## Serine/threonine-protein kinase (Prkd3), Rattus norvegicus

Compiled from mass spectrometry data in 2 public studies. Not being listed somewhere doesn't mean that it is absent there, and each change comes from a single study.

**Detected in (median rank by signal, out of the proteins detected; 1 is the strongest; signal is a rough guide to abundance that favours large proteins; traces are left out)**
INS-1E cells; rank 6400 of 10000 (1 study)

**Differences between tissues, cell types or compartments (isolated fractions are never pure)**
cytoplasm vs total lysate, in Rattus norvegicus INS-1E cells: 2-fold higher (n=3)

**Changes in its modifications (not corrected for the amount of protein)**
S41 and/or S44 phosphorylation (D4A229): aripiprazole vs untreated, in differentiated rat L6 myotubes: 1.7-fold higher (n=4)